# Mus musculus Rtn4r – Reticulon-4 receptor

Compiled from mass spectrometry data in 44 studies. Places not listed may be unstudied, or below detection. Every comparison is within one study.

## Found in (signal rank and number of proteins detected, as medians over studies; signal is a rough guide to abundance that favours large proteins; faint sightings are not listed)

* cerebrospinal fluid	no. 520 of 1800 (5 studies, 390 to 630)
* hypothalamus	no. 2600 of 6200 (2 studies, 2400 to 2900)
* cerebral cortex	no. 3000 of 6700 (8 studies, middle half 2000 to 3500)
* hippocampus	no. 3500 of 6700 (10 studies, middle half 3000 to 4000)
* hippocampal neurons	no. 4000 of 8000 (1 study)
* dentate gyrus	no. 3200 of 4700 (1 study)
* cortical neurons	no. 4400 of 8600 (1 study)
* cortex	no. 4100 of 6700 (1 study)
* brain	no. 4100 of 6700 (10 studies, middle half 2800 to 5000)
* prefrontal cortex	no. 4100 of 6300 (2 studies, 3900 to 4300)
* striatum	no. 4900 of 7200 (2 studies, 3800 to 5900)
* primary neurons	no. 6000 of 9200 (1 study)

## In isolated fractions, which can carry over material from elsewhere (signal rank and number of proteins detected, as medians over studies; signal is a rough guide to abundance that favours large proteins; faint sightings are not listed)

* cerebral cortex, synaptosomes	no. 1000 of 8100 (1 study)
* hippocampus, synaptosomes	no. 1000 of 8100 (1 study)
* cerebral cortex, cytosol	no. 1700 of 8200 (1 study)
* hippocampus, cytosol	no. 2100 of 7800 (1 study)

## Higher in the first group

* methyl beta-cyclodextrin (24 h) vs vehicle [membrane fraction of bone marrow cells from INR leukemic mice cultured ex vivo]: 1.6-fold (n=3)
* pexidartinib (PLX3397) microglia depletion vs untreated control [cerebrospinal fluid of 3-month-old C57BL/6J mice]: 2.7-fold (n=9)
* CYLD-deficient vs wild-type, day 3 of reprogramming [mouse embryonic fibroblasts and early iPSC colonies during reprogramming with Yamanaka factors]: 3.8-fold (n=3)
* CYLD-deficient vs wild-type, day 4 of reprogramming [mouse embryonic fibroblasts and early iPSC colonies during reprogramming with Yamanaka factors]: 3.1-fold (n=3)

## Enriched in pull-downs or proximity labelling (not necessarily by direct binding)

* light irradiation (100 mA) vs no light [biotin-labeled proteins enriched from mouse cerebellum after in vivo photo-proximity labeling with GRID2 nanobody Nb381-DBF and labeling reagent 3 (Hyd-PEG4-dBt)]: quantified only in light 100 mA (n=2)
* light irradiation (50 mA) vs no light [biotin-labeled proteins enriched from mouse cerebellum after in vivo photo-proximity labeling with GRID2 nanobody Nb381-DBF and labeling reagent 3 (Hyd-PEG4-dBt)]: quantified only in light 50 mA (n=2)
* anti-IgLON5 antibody-induced IgLON5 cluster proximity labeling vs control IgG labeling [primary hippocampal neurons from wild-type neonatal mice cultured to DIV12, biotinylated by antibody-guided proximity labeling]: 9.9-fold (n=4)

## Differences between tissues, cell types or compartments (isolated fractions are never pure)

* kidney vs brain [Mus musculus]: 7.8-fold lower (n=2)
* liver vs brain [Mus musculus]: 4.3-fold lower (n=2)